Human HaCaT keratinocytes 24 hours after a single UVA dose compared with mock-treated cells

HaCaT cells, an immortalized but non-malignant human keratinocyte line, were given a single, non-lethal 6 J/cm2 dose of ultraviolet-A (320–400 nm) from a solar UVA simulator, or were mock-treated. Whole-cell proteins were measured 24 hours later. UVA is absorbed poorly by DNA but excites other cellular chromophores, producing singlet oxygen, free radicals and oxidative damage.

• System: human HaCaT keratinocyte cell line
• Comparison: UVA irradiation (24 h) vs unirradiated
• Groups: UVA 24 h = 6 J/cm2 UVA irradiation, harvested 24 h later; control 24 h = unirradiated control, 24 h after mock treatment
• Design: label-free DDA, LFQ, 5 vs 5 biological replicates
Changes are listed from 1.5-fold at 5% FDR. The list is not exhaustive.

Of 1536 proteins compared, 18 were higher and 57 lower in “UVA 24 h” than in “control 24 h”.

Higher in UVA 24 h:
• MARCKSL1 — 2.4-fold, 4/4 agree, q=0.03
• GDI1 — 1.9-fold, 5/5 agree, q=0.004
• FTH1 — 1.9-fold, 2/2 agree, q=0.03
• IRF6 — 1.9-fold, 5/5 agree, q=0.0002
• ANLN — 1.9-fold, 5/5 agree, q=0.001
• UNC45A — 1.8-fold, 5/5 agree, q=0.02
• SPRR1B/SPRR1A — 1.8-fold, 4/4 agree, q=0.004
• TNPO1 — 1.8-fold, 5/5 agree, q=0.0006
• AAMP — 1.8-fold, 5/5 agree, q=0.0008
• TUBA4A — 1.7-fold, 5/5 agree, q=0.0002
• SOX15 — 1.6-fold, 5/5 agree, q=0.001
• CAPN2 — 1.6-fold, 5/5 agree, q=0.003
• TUBA1C — 1.5-fold, 5/5 agree, q=0.0006
• RNH1 — 1.5-fold, 5/5 agree, q=0.0003
• DDI2 — 1.5-fold, 5/5 agree, q=0.009
• KRT17 — 1.5-fold, 5/5 agree, q=0.001
• PNP — 1.5-fold, 5/5 agree, q=0.0005

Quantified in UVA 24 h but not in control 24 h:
• PRNP — 5/5 replicates

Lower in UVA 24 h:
• EVPL — 3-fold, 4/4 agree, q=0.008
• PKP1 — 2.9-fold, 5/5 agree, q=0.004
• H2BC3/H2BC21/H2BC17/… — 2.7-fold, 5/5 agree, q=0.0005
• EGFR — 2.3-fold, 5/5 agree, q=0.02
• H2BC9/H2BC15/H2BC4/… — 2.2-fold, 5/5 agree, q=0.0005
• RPS13 — 2.2-fold, 5/5 agree, q=0.0005
• TNC — 2.1-fold, 5/5 agree, q=0.01
• ERP29 — 2.1-fold, 5/5 agree, q=0.002
• PDIA6 — 2.1-fold, 5/5 agree, q=0.0008
• SPATS2L — 2.1-fold, 4/5 agree, q=0.02
• GANAB — 2-fold, 5/5 agree, q=0.001
• RPL23 — 2-fold, 5/5 agree, q=0.003
• HYOU1 — 2-fold, 5/5 agree, q=0.03
• RPS18 — 1.9-fold, 5/5 agree, q=0.0008
• SERPINH1 — 1.9-fold, 5/5 agree, q=0.0008
• CD109 — 1.9-fold, 5/5 agree, q=0.04
• RPL35A — 1.9-fold, 5/5 agree, q=0.002
• PDIA3 — 1.9-fold, 5/5 agree, q=0.0005
• RPS25 — 1.9-fold, 5/5 agree, q=0.0008
• CRABP2 — 1.8-fold, 4/4 agree, q=0.001
• CALR — 1.8-fold, 5/5 agree, q=0.0008
• RPL18 — 1.8-fold, 5/5 agree, q=0.002
• H2AC6/H2AC25/H2AC4 — 1.8-fold, 5/5 agree, q=0.003
• HSP90B1 — 1.8-fold, 5/5 agree, q=0.001
• TXNDC5 — 1.7-fold, 5/5 agree, q=0.0008
• H2AC18/H2AC11/H2AC14/… — 1.7-fold, 5/5 agree, q=0.0004
• METAP2 — 1.7-fold, 5/5 agree, q=0.002
• PRDX4 — 1.7-fold, 4/4 agree, q=0.002
• CTNNB1 — 1.7-fold, 4/4 agree, q=0.04
• PPIB — 1.7-fold, 5/5 agree, q=0.0005
• PRKCSH — 1.7-fold, 5/5 agree, q=0.003
• HSPA5 — 1.7-fold, 5/5 agree, q=0.0008
• RPL7 — 1.6-fold, 5/5 agree, q=0.0008
• NPC2 — 1.6-fold, 5/5 agree, q=0.02
• KRT15 — 1.6-fold, 5/5 agree, q=0.02
• RPS9 — 1.6-fold, 5/5 agree, q=0.003
• RPS4X — 1.6-fold, 5/5 agree, q=0.001
• RPL35 — 1.6-fold, 4/4 agree, q=0.009
• JUP — 1.6-fold, 5/5 agree, q=0.004
• RPS15A — 1.6-fold, 5/5 agree, q=0.003
• PDIA4 — 1.6-fold, 5/5 agree, q=0.006
• RPL9 — 1.6-fold, 5/5 agree, q=0.0006
• CTNNA1 — 1.6-fold, 5/5 agree, q=0.002
• RPS7 — 1.6-fold, 5/5 agree, q=0.002
• CNPY2 — 1.6-fold, 5/5 agree, q=0.002
• P4HB — 1.6-fold, 5/5 agree, q=0.001
• MYG1 — 1.5-fold, 5/5 agree, q=0.02
• CCDC50 — 1.5-fold, 3/3 agree, q=0.01
• RPL10A — 1.5-fold, 5/5 agree, q=0.002
• PSAT1 — 1.5-fold, 5/5 agree, q=0.001
• RPL37A — 1.5-fold, 5/5 agree, q=0.001
• RPLP0/RPLP0P6 — 1.5-fold, 5/5 agree, q=0.004
• RPL6 — 1.5-fold, 5/5 agree, q=0.001
• RPL19 — 1.5-fold, 5/5 agree, q=0.007
• CTSD — 1.5-fold, 5/5 agree, q=0.001
• MYDGF — 1.5-fold, 5/5 agree, q=0.003
• CHCHD2/CHCHD2P9 — 1.5-fold, 5/5 agree, q=0.002

Many ER folding chaperones are lower after UVA, including PDIA3, PDIA6, calreticulin, endoplasmin, HYOU1, ERP29 and TXNDC5, as are several ribosomal proteins and core histones. The desmosomal and cornified-envelope proteins envoplakin and plakophilin-1 are also lower, along with EGFR. Ferritin heavy chain and the cornified-envelope precursor SPRR1B are higher.